**Hordeum vulgare Uncharacterized protein (A0A287X615)**

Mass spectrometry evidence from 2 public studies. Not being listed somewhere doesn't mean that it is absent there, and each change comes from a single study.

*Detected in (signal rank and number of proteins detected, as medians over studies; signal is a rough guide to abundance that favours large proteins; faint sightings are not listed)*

root; no. 680 of 1900 (1 study)
shoot; no. 710 of 1800 (1 study)
root tip; no. 2100 of 3900 (1 study)